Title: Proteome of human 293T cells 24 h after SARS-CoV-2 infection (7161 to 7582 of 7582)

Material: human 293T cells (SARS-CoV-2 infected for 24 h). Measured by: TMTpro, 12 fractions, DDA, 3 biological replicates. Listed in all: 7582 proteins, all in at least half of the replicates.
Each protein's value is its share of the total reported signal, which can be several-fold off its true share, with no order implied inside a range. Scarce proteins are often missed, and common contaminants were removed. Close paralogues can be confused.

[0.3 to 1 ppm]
gene,accession
A1BG,P04217
ABCA2,Q9BZC7
ABHD13,Q7L211
ADCK1,Q86TW2
AGAP1,Q9UPQ3
ALDH1A3,P47895
ALDOB,P05062
ANKRD44,Q8N8A2
AP3M2,P53677
AP4M1,O00189
APPBP2,Q92624
ARFGEF3,Q5TH69
ATXN7,O15265
AUH,Q13825
BBS1,Q8NFJ9
BCL11A,Q9H165
BDH1,Q02338
BNIP3,Q12983
BOD1,Q96IK1
BRDT,Q58F21
CAMKV,Q8NCB2
CASP4,P49662
CCDC77,Q9BR77
CCNL1,Q9UK58
CCNT2,O60583
CCR6,P51684
CDK17,Q00537
CDK8,P49336
CDS1,Q92903
CHD5,Q8TDI0
CLCN6,P51797
CLK4,Q9HAZ1
CNST,Q6PJW8
COL26A1,Q96A83
CPN1,P15169
CPTP,Q5TA50
CRADD,P78560
CRTC2,Q53ET0
CSGALNACT2,Q8N6G5
CSMD3,Q7Z407
CSNK1G2,P78368
CTSF,Q9UBX1
DAB2IP,Q5VWQ8
DCAF12,Q5T6F0
DCDC2,Q9UHG0
DDX11L8,A8MPP1
DENND1B,Q6P3S1
DEPDC1B,Q8WUY9
DLX2,Q07687
DOK1,Q99704
DOP1B,Q9Y3R5
DPH6,Q7L8W6
DVL1P1,P54792
E2F4,Q16254
EFR3B,Q9Y2G0
EGFL7,Q9UHF1
EIF1B,O60739
ELMO1,Q92556
ESPN,B1AK53
ESPNL,Q6ZVH7
ESRRA,P11474
EVI5L,Q96CN4
FAM221A,A4D161
FBXL15,Q9H469
FBXO42,Q6P3S6
FBXO6,Q9NRD1
FOXA2,Q9Y261
FRMD4B,Q9Y2L6
GALNT13,Q8IUC8
GAS2L3,Q86XJ1
GDA,Q9Y2T3
GLB1L2,Q8IW92
GLTPD2,A6NH11
GNPDA2,Q8TDQ7
GPN2,Q9H9Y4
H3-4,Q16695
HERPUD2,Q9BSE4
HIVEP1,P15822
HOXC9,P31274
HPCAL4,Q9UM19
HPS3,Q969F9
HRAS,P01112
HSD11B2,P80365
HYI,Q5T013
ICAM2,P13598
ID1,P41134
IFIT1,P09914
IFNGR1,P15260
IFRD1,O00458
IFT52,Q9Y366
IL6ST,P40189
INO80D,Q53TQ3
ITGA3,P26006
KAT14,Q9H8E8
KCTD20,Q7Z5Y7
KIAA0586,Q9BVV6
KLC3,Q6P597
KLF12,Q9Y4X4
KLHDC10,Q6PID8
KLHL25,Q9H0H3
KLHL8,Q9P2G9
LAMA4,Q16363
LCMT1,Q9UIC8
LCORL,Q8N3X6
LEF1,Q9UJU2
LIMCH1,Q9UPQ0
LRFN3,Q9BTN0
LRIG1,Q96JA1
LRP8,Q14114
MAN2C1,Q9NTJ4
MARCHF7,Q9H992
MARK4,Q96L34
MAST2,Q6P0Q8
MBNL3,Q9NUK0
MCFD2,Q8NI22
MDGA2,Q7Z553
MEIS1,O00470
MINDY2,Q8NBR6
MLLT11,Q13015
MNX1,P50219
MPLKIP,Q8TAP9
MTCL1,Q9Y4B5
MTCL2,O94964
MYO1A,Q9UBC5
MYO1F,O00160
MYRF,Q9Y2G1
MZT2B,Q6NZ67
NAA11,Q9BSU3
NADK,O95544
NBEA,Q8NFP9
NBEAL2,Q6ZNJ1
NCKAP5L,Q9HCH0
NET1,Q7Z628
NINJ1,Q92982
NOTCH1,P46531
NPR2,P20594
OSBPL10,Q9BXB5
OSCP1,Q8WVF1
OTUD3,Q5T2D3
P3H2,Q8IVL5
PALB2,Q86YC2
PBX2,P40425
PCBP4,P57723
PCDHB2,Q9Y5E7
PCDHGB1,Q9Y5G3
PCNX3,Q9H6A9
PDE4D,Q08499
PGAP6,Q9HCN3
PGS1,Q32NB8
PHC3,Q8NDX5
PHF20,Q9BVI0
PIK3AP1,Q6ZUJ8
PLA2G7,Q13093
PLEKHA6,Q9Y2H5
PLEKHG2,Q9H7P9
PLEKHO2,Q8TD55
PLTP,P55058
PNPLA3,Q9NST1
POLR2D,O15514
POP5,Q969H6
POTEI,P0CG38
POTEJ,P0CG39
PPP1R13L,Q8WUF5
PPP1R37,O75864
PPP3R1,P63098
PRDM16,Q9HAZ2
PRKCH,P24723
PRKG1,Q13976
PRMT6,Q96LA8
PRR11,Q96HE9
PRR5,P85299
PSTPIP2,Q9H939
PTPRG,P23470
PTPRM,P28827
PTPRS,Q13332
RAB11FIP2,Q7L804
RAB15,P59190
RAB25,P57735
RAB38,P57729
RADIL,Q96JH8
RAPGEF1,Q13905
RERE,Q9P2R6
RLIM,Q9NVW2
RNF139,Q8WU17
RNFT1,Q5M7Z0
RPS6KA4,O75676
RRAGD,Q9NQL2
RTKN2,Q8IZC4
RUNX1,Q01196
SAC3D1,A6NKF1
SBF2,Q86WG5
SCLT1,Q96NL6
SDSL,Q96GA7
SEPTIN5,Q99719
SERPINB8,P50452
SESN3,P58005
SHQ1,Q6PI26
SIAE,Q9HAT2
SLC35B3,Q9H1N7
SLC36A1,Q7Z2H8
SLC44A2,Q8IWA5
SLC6A11,P48066
SLC9B2,Q86UD5
SMAD1,Q15797
SMARCA2,P51531
SMURF1,Q9HCE7
SNAP47,Q5SQN1
SP4,Q02446
SPATA20,Q8TB22
SSH3,Q8TE77
STAM2,O75886
STAT6,P42226
STEAP3,Q658P3
STK35,Q8TDR2
STK40,Q8N2I9
SYDE1,Q6ZW31
SYNPO,Q8N3V7
TBC1D22A,Q8WUA7
TBC1D25,Q3MII6
TCAIM,Q8N3R3
TECPR2,O15040
TFDP2,Q14188
TIAM1,Q13009
TIMM10B,Q9Y5J6
TMC6,Q7Z403
TMEM102,Q8N9M5
TMEM87B,Q96K49
TMOD2,Q9NZR1
TOP1MT,Q969P6
TPRN,Q4KMQ1
TRIM13,O60858
TTC14,Q96N46
USP32,Q8NFA0
UVSSA,Q2YD98
VWA1,Q6PCB0
WDFY3,Q8IZQ1
WDSUB1,Q8N9V3
WWP1,Q9H0M0
XYLT2,Q9H1B5
YJU2B,P13994
ZBTB7A,O95365
ZFP37,Q9Y6Q3
ZFYVE27,Q5T4F4
ZIC5,Q96T25
ZNF131,P52739
ZNF133,P52736
ZNF14,P17017
ZNF184,Q99676
ZNF195,O14628
ZNF324B,Q6AW86
ZNF362,Q5T0B9
ZNF507,Q8TCN5
ZNF561,Q8N587
ZNF608,Q9ULD9
ZNF616,Q08AN1
ZNF623,O75123
ZNF691,Q5VV52
ZNF696,Q9H7X3
ZNF823,P16415
ZNFX1,Q9P2E3
ZNRF2,Q8NHG8
ZSCAN2,Q7Z7L9
ZSWIM8,A7E2V4

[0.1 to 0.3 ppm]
symbol,protein_id
ABCB4,P21439
ABHD5,Q8WTS1
ABTB2,Q8N961
ACTL6B,O94805
ADGRV1,Q8WXG9
AFF3,P51826
ANXA9,O76027
AP1S2,P56377
AP5M1,Q9H0R1
ARHGEF17,Q96PE2
ARID4A,P29374
ASH1L,Q9NR48
B4GALT5,O43286
BAHCC1,Q9P281
BHLHA15,Q7RTS1
BICD1,Q96G01
BLOC1S5,Q8TDH9
BRWD3,Q6RI45
BTRC,Q9Y297
CAMKK1,Q8N5S9
CASP10,Q92851
CBLB,Q13191
CCDC174,Q6PII3
CDH9,Q9ULB4
CEP162,Q5TB80
CILK1,Q9UPZ9
CNOT6,Q9ULM6
CNOT6L,Q96LI5
COBL,O75128
CPEB1,Q9BZB8
CTNNA3,Q9UI47
CYRIA,Q9H0Q0
DPF1,Q92782
DPYD,Q12882
DTX2,Q86UW9
DUSP6,Q16828
ERC2,O15083
ERRFI1,Q9UJM3
FAM135A,Q9P2D6
FANCG,O15287
FBXW5,Q969U6
FUOM,A2VDF0
GABARAPL1,Q9H0R8
GALNT5,Q7Z7M9
GPRC5A,Q8NFJ5
HELB,Q8NG08
HLA-E,P13747
HPDL,Q96IR7
ITFG2,Q969R8
ITPKB,P27987
KCTD2,Q14681
KLF3,P57682
KLHDC8B,Q8IXV7
KLHL13,Q9P2N7
KLHL5,Q96PQ7
KMT5C,Q86Y97
LARP1B,Q659C4
LMF1,Q96S06
LRRC49,Q8IUZ0
MAP3K10,Q02779
MID2,Q9UJV3
MIEF2,Q96C03
MKRN3,Q13064
MYO10,Q9HD67
NACC2,Q96BF6
NCBP2AS2,Q69YL0
NDFIP2,Q9NV92
NOL4L,Q96MY1
NPRL3,Q12980
NXT2,Q9NPJ8
ONECUT2,O95948
PABPC3,Q9H361
PAQR9,Q6ZVX9
PCDHB8,Q9UN66
PCDHGB5,Q9Y5G0
PHYHIPL,Q96FC7
PIAS2,O75928
PIP5K1C,O60331
PLEKHH3,Q7Z736
POTEF,A5A3E0
POTEKP,Q9BYX7
PPP1R12B,O60237
PROSER3,Q2NL68
PRR3,P79522
PTPRD,P23468
RAB27B,O00194
RAB3C,Q96E17
RGPD1,P0DJD0
RIGI,O95786
SCGB2A1,O75556
SHANK2,Q9UPX8
SIRT7,Q9NRC8
SLC26A1,Q9H2B4
SLC2A4,P14672
SLC2A8,Q9NY64
SLC30A6,Q6NXT4
SLC4A10,Q6U841
SLCO1B3,Q9NPD5
SMYD4,Q8IYR2
SNTA1,Q13424
SOX4,Q06945
SP110,Q9HB58
SPICE1,Q8N0Z3
SRGAP1,Q7Z6B7
SSH2,Q76I76
STOML1,Q9UBI4
TECPR1,Q7Z6L1
TENM2,Q9NT68
TIGD2,Q4W5G0
TMCO6,Q96DC7
TMEM132A,Q24JP5
TMEM260,Q9NX78
UBE2E3,Q969T4
UBL3,O95164
UNC93B1,Q9H1C4
USP46,P62068
WIPF3,A6NGB9
ZFX,P17010
ZKSCAN7,Q9P0L1
ZNF141,Q15928
ZNF219,Q9P2Y4
ZNF334,Q9HCZ1
ZNF544,Q6NX49
ZNF618,Q5T7W0
ZNF761,Q86XN6
ZNF813,Q6ZN06

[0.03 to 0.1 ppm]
gene,accession
ACAP3,Q96P50
AGO3,Q9H9G7
ARL6,Q9H0F7
ARMC5,Q96C12
CAMK2B,Q13554
CDK14,O94921
CDK19,Q9BWU1
CFB,P00751
CYTH2,Q99418
ESRP1,Q6NXG1
GARRE1,O15063
GSPT2,Q8IYD1
H1-6,P22492
HNF1B,P35680
KLHL9,Q9P2J3
MAPT,P10636
MYADM,Q96S97
MYO9A,B2RTY4
MZT2A,Q6P582
NPEPL1,Q8NDH3
PARP4,Q9UKK3
PIGL,Q9Y2B2
PNPLA7,Q6ZV29
SIX5,Q8N196
SLC38A6,Q8IZM9
SLC4A8,Q2Y0W8
STRIP2,Q9ULQ0
SYK,P43405
ZNF431,Q8TF32
ZNF532,Q9HCE3

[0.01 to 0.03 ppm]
gene_name,accession
PCDHB13,Q9Y5F0
TUBG2,Q9NRH3
ZNF234,Q14588